Title: Myc box-dependent-interacting protein 1 (Bin1) in Rattus norvegicus [O08839]

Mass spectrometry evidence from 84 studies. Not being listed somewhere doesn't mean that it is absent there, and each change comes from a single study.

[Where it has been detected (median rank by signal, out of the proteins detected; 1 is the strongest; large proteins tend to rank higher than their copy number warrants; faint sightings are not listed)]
* skeletal muscle — no. 84 of 2600 (2 studies, 70 to 97)
* frontal cortex — no. 160 of 5800 (2 studies, 140 to 190)
* cerebellar white matter — no. 150 of 4900 (1 study)
* cerebellum molecular layer — no. 170 of 5100 (1 study)
* lateral septum — no. 140 of 3800 (1 study)
* visual cortex — no. 130 of 1900 (1 study)
* hippocampus — no. 200 of 4200 (10 studies, middle half 180 to 400)
* neocortex — no. 200 of 3300 (1 study)
* brain — no. 230 of 3200 (9 studies, middle half 220 to 230)
* medial amygdala — no. 280 of 4500 (1 study)
* spinal dorsal horn — no. 170 of 1700 (1 study)
* plantaris muscle — no. 140 of 1100 (1 study)
* muscle — no. 160 of 1400 (1 study)
* trigeminal ganglion — no. 330 of 4800 (1 study)
* nucleus accumbens — no. 460 of 5900 (2 studies, 200 to 710)
* oligodendrocyte precursor cells — no. 370 of 3400 (1 study)
* spinal cord — no. 480 of 5500 (4 studies, 380 to 670)
* tibialis anterior muscle — no. 170 of 640 (1 study)
* medial prefrontal cortex — no. 470 of 4500 (1 study)
* INS-1 cells — no. 550 of 5000 (1 study)
* gastrocnemius muscle — no. 160 of 400 (1 study)
* spleen — no. 470 of 2600 (1 study)
* INS-1E cells — no. 750 of 6300 (2 studies, 570 to 940)
* neurointermediate lobe of pituitary — no. 850 of 7400 (2 studies, 710 to 990)
* retina — no. 230 of 520 (2 studies, 190 to 270)
* cerebrospinal fluid — no. 330 of 990 (1 study)
* cortical neurons — no. 670 of 3300 (2 studies, 320 to 1000)
* INS-1 832/13 cells — no. 700 of 3200 (1 study)
* PC12 cells — no. 850 of 3600 (3 studies, 680 to 930)
* cultured neuronal cells — no. 1400 of 6300 (1 study)
* cerebral cortex — no. 1200 of 3900 (1 study)
* submandibular gland — no. 1400 of 4700 (1 study)
* lung — no. 1500 of 5100 (3 studies, 1300 to 4600)
* cochlea — no. 990 of 2000 (1 study)
* thymus — no. 1400 of 3800 (1 study)
* testis — no. 1500 of 4200 (2 studies, 1300 to 1700)
* cardiac fibroblasts — no. 1300 of 2800 (1 study)
* kidney — no. 1600 of 4000 (6 studies, 1300 to 2400)
* Sertoli cells — no. 1700 of 4400 (1 study)
* heart primordium — no. 2400 of 7200 (1 study)
* astrocytes — no. 1800 of 3700 (1 study)
* cardiomyocytes — no. 1800 of 3500 (2 studies, 1700 to 2000)
* NR8383 cells — no. 2500 of 6000 (1 study)
* spermatocytes — no. 2500 of 4300 (1 study)
* liver — no. 2400 of 3700 (5 studies, 1300 to 3100)
* bone marrow mesenchymal stromal cells — no. 3500 of 7300 (1 study)
* spermatids — no. 2700 of 4200 (1 study)
* right atrium — no. 3200 of 5700 (1 study)
* R28 cells — no. 2800 of 4200 (1 study)
* primitive heart tube — no. 3700 of 7100 (1 study)
* left atrium — no. 3300 of 5600 (1 study)
* glomerulus — no. 3700 of 6200 (1 study)
* kidney tubules — no. 3600 of 5900 (1 study)
* left ventricle — no. 3700 of 5400 (1 study)

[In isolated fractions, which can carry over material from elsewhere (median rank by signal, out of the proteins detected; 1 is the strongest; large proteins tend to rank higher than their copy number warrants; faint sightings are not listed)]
* INS-1E cells, cytoplasm — no. 150 of 6800 (1 study)
* hippocampus, synaptoneurosomes — no. 120 of 3800 (1 study)
* frontal cortex, synaptosomes — no. 160 of 6700 (1 study)
* prefrontal cortex, cytosol — no. 110 of 1200 (2 studies)
* striatum, membranes — no. 230 of 2400 (1 study)
* prefrontal cortex, synaptosomes — no. 200 of 1800 (1 study)
* brain, synaptic vesicles — no. 330 of 3200 (1 study)
* prefrontal cortex, non-synaptic mitochondria — no. 190 of 960 (1 study)
* cultured neurons, membranes — no. 360 of 2300 (1 study)
* prefrontal cortex, synaptosol — no. 220 of 850 (1 study)
* hippocampus, synaptosomes — no. 450 of 2100 (1 study)

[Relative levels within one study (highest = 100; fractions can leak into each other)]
* skeletal muscle 100, brain 27, spleen 7, testis 2, down to liver 1
* skeletal muscle 100, lung 3, kidney 3, testis 3
* fractions of INS-1E cells: cytoplasm 100, whole 20, membranes 1, nucleus 1

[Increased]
* 1 day of differentiation vs undifferentiated myoblasts, in membrane-enriched fraction of rat L6 myoblast cell line differentiated into myotubes: 1.6-fold (n=3)
* 3 days of differentiation vs undifferentiated myoblasts, in membrane-enriched fraction of rat L6 myoblast cell line differentiated into myotubes: 3.9-fold (n=3)
* 7-day myotubes vs undifferentiated myoblasts, in membrane-enriched fraction of rat L6 myoblast cell line differentiated into myotubes: 5.5-fold (n=3)
* Tbx18 transduction vs GFP transduction, in neonatal rat ventricular myocytes in culture: 2.1-fold (n=5)
* 6 days of differentiation vs undifferentiated, in primary oligodendrocyte precursor cells from neonatal rat cortex, differentiated in culture: 1.6-fold (n=2)

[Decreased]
* NHE6 knockout vs wild type, in hippocampus of 8.5-month-old male rats: 2.2-fold (n=7)

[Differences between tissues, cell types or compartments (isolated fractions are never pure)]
* synaptic vesicle fraction vs synaptosome fraction, in Rattus norvegicus brain: 4.1-fold lower (n=3)
* brain vs liver, in Rattus norvegicus: quantified only in brain (n=3)
* cardiac fibroblasts vs cardiomyocytes, in Rattus norvegicus: 1.6-fold higher (n=3)
* defect callus with scaffold vs contralateral bone, diabetic rats, 21 days, in femoral bone tissue of rats: 2.1-fold higher (n=4)
* cytoplasm vs total lysate, in Rattus norvegicus INS-1E cells: 3.8-fold higher (n=3)
* membrane fraction vs total lysate, in Rattus norvegicus INS-1E cells: 18-fold lower (n=3)
* nucleus vs total lysate, in Rattus norvegicus INS-1E cells: 15-fold lower (n=3)
* kidney vs liver, in Rattus norvegicus: quantified only in kidney (n=3)
* liver vs brain, in Rattus norvegicus: 38-fold lower (n=8, technical repeats)
* skeletal muscle vs liver, both fresh frozen, in Rattus norvegicus: 72-fold higher (n=4)
* leg muscle vs kidney, in Rattus norvegicus: 38-fold higher (n=4)

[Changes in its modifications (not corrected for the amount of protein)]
* S16 phosphorylation (O08839): DNP vs untreated, in differentiated rat L6 myotubes: 2.1-fold higher (n=4)
* T308 phosphorylation (O08839): aripiprazole vs untreated, in differentiated rat L6 myotubes: 2.3-fold lower (n=4)
* T308 phosphorylation (O08839): hyperosmotic stress vs untreated, in differentiated rat L6 myotubes: 3.5-fold lower (n=3)
* T328 phosphorylation (O08839): AICAR and A-769662 vs untreated, in differentiated rat L6 myotubes: 3.1-fold higher (n=3)
* T328 phosphorylation (O08839): hyperosmotic stress vs untreated, in differentiated rat L6 myotubes: 3.5-fold lower (n=3)